Title: Mus musculus Actr1b (Beta-centractin) (entries 1 to 185 of 371)

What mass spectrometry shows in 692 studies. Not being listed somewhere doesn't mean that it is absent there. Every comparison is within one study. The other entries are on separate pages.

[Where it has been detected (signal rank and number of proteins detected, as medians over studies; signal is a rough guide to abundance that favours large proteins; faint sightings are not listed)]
  kidney glomerulus  #440 of 8800 (1 study)
  hippocampal slice culture  #240 of 1800 (1 study)
  nucleus pulposus  #440 of 4300 (1 study)
  thalamus  #520 of 5200 (2 studies)
  corpus callosum  #520 of 5100 (2 studies, 410 to 640)
  muscle-tendon junction  #440 of 3400 (1 study)
  cerebral cortex  #530 of 4800 (14 studies, middle half 370 to 800)
  pancreatic islets  #580 of 5700 (6 studies, 430 to 910)
  lens fiber cells  #390 of 2400 (1 study)
  brainstem  #590 of 5000 (2 studies, 580 to 600)
  brain  #580 of 4400 (46 studies, middle half 440 to 1400)
  blood myeloid cells  #680 of 6000 (1 study)
  superior mesenteric artery  #440 of 2400 (1 study)
  kidney tubules  #700 of 6100 (2 studies, 690 to 720)
  cerebellum  #570 of 3600 (11 studies, middle half 530 to 1100)
  Th2 cells  #800 of 7200 (2 studies, 460 to 1100)
  peripheral nerve  #520 of 2900 (1 study)
  hippocampal CA pyramidal cell layer  #600 of 3800 (1 study)
  spinal cord  #570 of 3300 (5 studies, 380 to 840)
  LM3 cells  #770 of 5800 (1 study)
  astrocytes  #860 of 6800 (2 studies, 600 to 1100)
  liver sinusoidal endothelial cells  #870 of 6500 (1 study)
  hippocampus  #700 of 4100 (45 studies, middle half 570 to 1100)
  tendon  #600 of 3000 (2 studies, 330 to 880)
  neural retina  #880 of 6200 (2 studies, 540 to 1200)
  bEnd.3 cells  #820 of 5300 (2 studies, 680 to 950)
  forebrain  #770 of 4700 (2 studies, 380 to 1200)
  B16 cells  #850 of 5600 (1 study)
  cortex  #670 of 3400 (4 studies, 450 to 2300)
  small intestine  #950 of 6900 (1 study)
  small cell lung cancer cells  #880 of 5700 (1 study)
  olfactory bulb  #700 of 3600 (3 studies, 460 to 1900)
  dentate gyrus granule cell layer  #720 of 3700 (1 study)
  trachea  #430 of 1300 (1 study)
  colon (Mus musculus with Citrobacter rodentium)  #820 of 4700 (1 study)
  neuroblastoma tumor  #1100 of 8200 (2 studies)
  prefrontal cortex  #910 of 5600 (4 studies, 490 to 1900)
  heart infarct border zone  #670 of 2900 (1 study)
  Pfa1 embryonic fibroblasts  #550 of 1900 (1 study)
  frontal cortex  #820 of 4200 (3 studies, 370 to 1700)
  pulmonary artery smooth muscle cells  #600 of 2200 (1 study)
  skin fibroblasts  #940 of 5400 (1 study)
  Paneth cells  #880 of 4600 (1 study)
  nucleus accumbens  #530 of 1700 (4 studies, 300 to 740)
  Y1 cells  #760 of 3400 (1 study)
  jejunum  #1100 of 7600 (2 studies, 510 to 1800)
  striatum  #900 of 4700 (11 studies, middle half 790 to 1200)
  iKras PDAC cells  #960 of 5100 (1 study)
  cultured hippocampal neurons  #890 of 4400 (1 study)
  cortical neurons (Mus musculus with West Nile virus)  #960 of 4800 (1 study)
  ventral mesencephalon  #530 of 1500 (1 study)
  Paneth cells (Mus musculus with Salmonella enterica)  #940 of 4600 (1 study)
  NSC-34 cells  #1100 of 6300 (1 study)
  ventral tegmental area  #800 of 3200 (1 study)
  C2C12 myoblasts  #580 of 1700 (1 study)
  type II pneumocytes  #570 of 1600 (1 study)
  activated splenocytes  #1000 of 5000 (1 study)
  GT1-7 cells  #860 of 3700 (1 study)
  adipose tissue  #1100 of 6500 (1 study)
  primary neurons  #1000 of 5000 (2 studies, 400 to 1600)
  subcutaneous adipose tissue  #1300 of 8700 (1 study)
  hypothalamus  #900 of 3900 (9 studies, middle half 500 to 1200)
  suprachiasmatic nucleus  #560 of 1500 (1 study)
  medial forebrain bundle  #550 of 1500 (1 study)
  right atrium  #1100 of 5500 (2 studies, 720 to 1500)
  dorsal root ganglion  #1300 of 7900 (3 studies, 1100 to 3000)
  mini-oocytes  #1100 of 6000 (1 study)
  diaphragm  #1200 of 6100 (1 study)
  retina  #990 of 4500 (12 studies, middle half 810 to 1600)
  LLC cells  #1100 of 5500 (1 study)
  calvarial osteoblasts  #1000 of 4800 (1 study)
  caudate putamen  #580 of 1500 (1 study)
  reticulocytes  #680 of 2000 (1 study)
  circle of Willis  #970 of 4000 (1 study)
  reprogrammed hepatocytes  #960 of 3800 (1 study)
  left atrium  #1100 of 5300 (2 studies, 650 to 1600)
  medial prefrontal cortex  #790 of 2400 (1 study)
  mixed forebrain culture  #960 of 3300 (1 study)
  left ventricle  #1100 of 4700 (6 studies, 780 to 1700)
  3T3-L1 adipocytes  #920 of 3000 (1 study)
  motor cortex  #770 of 2100 (1 study)
  right ventricle  #1200 of 4800 (4 studies, 820 to 1700)
  sciatic nerve  #1300 of 5500 (6 studies, 780 to 1700)
  KPK cells  #1000 of 3700 (1 study)
  tibialis anterior muscle  #870 of 2500 (2 studies, 620 to 1100)
  brown adipose tissue  #1200 of 4500 (10 studies, middle half 1100 to 1300)
  skeletal muscle fibers  #690 of 1500 (3 studies, 320 to 980)
  epididymal white adipose tissue  #1300 of 4800 (5 studies, 860 to 2100)
  dentate gyrus  #1100 of 3800 (2 studies, 640 to 1600)
  quadriceps muscle  #1000 of 3100 (3 studies, 630 to 1600)
  Hepa 1-6 cells  #1400 of 6100 (2 studies, 1300 to 1500)
  pericytes  #1300 of 5000 (1 study)
  cortical astrocytes  #1500 of 6500 (1 study)
  MutuDC cells  #1500 of 6400 (1 study)
  embryonic fibroblasts  #1500 of 6400 (22 studies, middle half 870 to 2000)
  pancreas  #1600 of 7000 (3 studies, 760 to 1700)
  cultured microglia  #1600 of 7000 (1 study)
  midbrain  #1400 of 5100 (1 study)
  bone marrow-derived dendritic cells  #1100 of 3200 (1 study)
  thoracic aorta  #1700 of 7900 (1 study)
  hippocampal neurons  #1700 of 7300 (2 studies, 730 to 2600)
  embryonic cerebral cortex  #1500 of 6200 (2 studies, 710 to 2400)
  cerebral microvessels  #950 of 2300 (1 study)
  lymph node fibroblastic reticular cells  #1000 of 2800 (1 study)
  oocytes  #1200 of 3600 (2 studies, 820 to 1600)
  Pfa1 cells  #1300 of 4100 (1 study)
  NIH-3T3 cells  #1500 of 5300 (6 studies, 970 to 3200)
  primary myoblasts  #1400 of 5000 (2 studies, 1200 to 1700)
  lung fibroblasts  #1700 of 7100 (1 study)
  heart left ventricle  #1100 of 2900 (7 studies, 720 to 3200)
  cecum  #1300 of 4200 (1 study)
  mammary tumor cells  #1100 of 2700 (1 study)
  muscle stem cells  #1600 of 5900 (2 studies, 860 to 2300)
  lung  #1600 of 5700 (18 studies, middle half 1400 to 2700)
  brain endothelial cells  #1500 of 4900 (4 studies, 1000 to 1600)
  MH22a cells  #1700 of 6300 (1 study)
  liver endothelial cells  #1400 of 4100 (1 study)
  BV-2 cells  #1700 of 6100 (4 studies, 880 to 2800)
  kidney  #1600 of 5100 (24 studies, middle half 910 to 2300)
  spinal cord neural stem cells  #1600 of 5400 (1 study)
  cortico-hippocampal neurons  #1400 of 3800 (1 study)
  cortical neurons  #1700 of 5500 (7 studies, 580 to 2600)
  hematopoietic progenitor cells  #1800 of 6600 (1 study)
  spermatogonia  #1900 of 7300 (1 study)
  KP-1 cells  #1400 of 3600 (1 study)
  tenocytes  #1800 of 6200 (1 study)
  skeletal muscle  #1400 of 3700 (10 studies, middle half 920 to 1800)
  heart  #1500 of 4000 (26 studies, middle half 990 to 1900)
  testis  #1800 of 5900 (7 studies, 840 to 4100)
  mesangial cells  #1400 of 3500 (1 study)
  full-grown oocytes  #1400 of 3800 (2 studies, 1200 to 1700)
  visceral adipose tissue  #1900 of 6400 (2 studies, 1200 to 2500)
  BMA3.1A7 cells  #1800 of 5500 (1 study)
  liver-recruited macrophages  #1600 of 4600 (1 study)
  pancreatic cancer cells  #2000 of 7100 (1 study)
  head  #1800 of 5800 (1 study)
  naive CD8+ T cells  #1700 of 4700 (2 studies, 1000 to 2300)
  neural stem cells  #1500 of 4000 (3 studies, 570 to 1600)
  pluripotent stem cells  #2000 of 7000 (1 study)
  peritoneal macrophages  #2000 of 6800 (1 study)
  embryonic stem cells  #1700 of 4900 (22 studies, middle half 1400 to 2300)
  thymus  #2200 of 7800 (3 studies, 760 to 2200)
  paw skin  #2000 of 6900 (2 studies, 1800 to 2200)
  granulosa cells  #1400 of 3200 (1 study)
  aortic root  #1200 of 2400 (1 study)
  N9 microglia  #2000 of 6300 (1 study)
  bone marrow-derived macrophages  #1900 of 5600 (10 studies, middle half 1300 to 3300)
  round spermatids  #2000 of 6100 (2 studies, 1900 to 2000)
  Neuro-2a cells  #1800 of 5200 (4 studies, 900 to 4800)
  glomerular endothelial cells  #1600 of 4000 (1 study)
  hippocampal graft (Homo sapiens with Mus musculus)  #2200 of 7600 (1 study)
  Purkinje cells  #1300 of 2600 (1 study)
  microglia  #1900 of 5600 (10 studies, middle half 1600 to 2600)
  muscle  #1500 of 3500 (3 studies, 550 to 1900)
  C2C12 cells  #2000 of 6100 (2 studies, 1300 to 2700)
  alveolar macrophages  #1600 of 4000 (1 study)
  kidney cortex  #1100 of 1800 (1 study)
  natural killer cells  #1800 of 4600 (2 studies, 860 to 2600)
  activated B cells  #2300 of 7800 (2 studies, 1400 to 3100)
  spermatocytes  #2200 of 7000 (1 study)
  bone marrow-derived macrophages (Mus musculus with Mycobacterium avium)  #1200 of 2100 (1 study)
  activated T cells  #1200 of 2300 (1 study)
  mIMCD-3 cells  #1900 of 5100 (2 studies, 1500 to 2300)
  colon  #1500 of 3300 (10 studies, middle half 1200 to 1700)
  liver  #1900 of 5200 (72 studies, middle half 1500 to 2500)
  forepaw  #1500 of 3500 (1 study)
  lung tumor  #1900 of 5000 (2 studies, 1800 to 2000)
  soleus muscle  #1800 of 4800 (5 studies, 1200 to 2500)
  lung neutrophils  #1700 of 4200 (1 study)
  pre-B cells  #1500 of 3100 (1 study)
  preMegE bone marrow progenitors  #1800 of 4200 (1 study)
  glomeruli  #2700 of 9700 (1 study)
  aorta  #1700 of 4000 (4 studies, 990 to 2000)
  lung tumor-derived cells  #1200 of 1800 (1 study)
  E0771 cells  #2100 of 6000 (1 study)
  CLU177 cells  #1700 of 4100 (1 study)
  blastocyst  #1800 of 4300 (2 studies, 1100 to 2500)
  intestinal organoids  #1800 of 4600 (3 studies, 1700 to 2400)
  glomerulus  #1800 of 4200 (3 studies, 1200 to 2300)
  8-cell embryo  #1300 of 2400 (1 study)
  subcutaneous white adipose tissue  #2200 of 6100 (3 studies, 1000 to 4200)
  NCU10K cells  #1700 of 3600 (1 study)
  cortical cultures  #1800 of 4200 (1 study)
  prostate  #1600 of 3100 (2 studies, 1500 to 1600)
  Hoxb8-derived macrophages  #2000 of 5100 (2 studies, 1600 to 2500)